# Gpat3, Glycerol-3-phosphate acyltransferase 3 in Cricetulus griseus [G3IK30]

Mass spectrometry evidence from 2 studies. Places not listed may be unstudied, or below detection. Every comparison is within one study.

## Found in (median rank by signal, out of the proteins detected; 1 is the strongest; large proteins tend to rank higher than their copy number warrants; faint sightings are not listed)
CHO-K1GS cells: no. 2500 of 4700 (1 study)
CHO-K1 cells: no. 2700 of 5000 (2 studies, 2500 to 2900)

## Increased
stationary phase (168 h) vs exponential growth phase (96 h) [non-antibody-producing CHO-K1GS cells grown in shake-flask culture]: 1.5× (n=4)